## Med31 (Mediator of RNA polymerase II transcription subunit 31), Mus musculus

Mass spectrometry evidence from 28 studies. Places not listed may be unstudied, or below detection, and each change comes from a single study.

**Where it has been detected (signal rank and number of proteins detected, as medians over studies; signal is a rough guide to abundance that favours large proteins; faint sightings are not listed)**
  neural progenitor cells | no. 2100 of 6300 (1 study)
  spinal cord stem cell cultures | no. 3600 of 7700 (1 study)
  astrocytes | no. 3500 of 6100 (1 study)
  small cell lung cancer cells | no. 3400 of 5700 (1 study)
  immortalized bone marrow-derived macrophages | no. 3200 of 4900 (1 study)
  MIN6 cells | no. 4300 of 8300 (1 study)
  peritoneal macrophages | no. 4200 of 6800 (1 study)
  CD4+ T cells | no. 4100 of 6300 (2 studies, 3700 to 4500)
  embryonic fibroblasts | no. 5000 of 8800 (3 studies, 4500 to 5300)
  microglia | no. 4800 of 8300 (2 studies, 3800 to 5800)
  testis | no. 4300 of 6500 (2 studies, 3000 to 5600)
  hepatoma cells | no. 5000 of 8600 (1 study)
  MutuDC cells | no. 4300 of 6400 (1 study)
  posterior presomitic mesoderm | no. 4800 of 7400 (1 study)
  kidney | no. 4700 of 6800 (1 study)
  Hepa 1-6 cells | no. 5300 of 7800 (1 study)
  somites | no. 5200 of 7500 (1 study)
  anterior presomitic mesoderm | no. 5200 of 7500 (1 study)
  blood progenitor cells | no. 5500 of 8300 (1 study)
  ovary | no. 5400 of 7900 (1 study)
  fibroblasts | no. 5500 of 7900 (1 study)

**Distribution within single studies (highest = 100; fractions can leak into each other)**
  microglia 100, BV-2 cells 18

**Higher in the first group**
  immortalized adult-derived mouse microglial (IMG) cells; LPS (24 h) vs untreated, in wild type cells: 3.5x (n=3)

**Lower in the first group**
  primary B cells from mouse lymph nodes; MYCi361 vs untreated, both activated: 2.4x (n=3)
  mouse EPP2 pancreatic cancer cells with doxycycline-induced Cas9; Elp3 knockout vs control, both with 50 nM rapamycin: 1.7x (n=5)

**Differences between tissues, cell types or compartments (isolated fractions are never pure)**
  mouse neural stem cells; nucleus vs cytosol: 1.5x higher (n=4)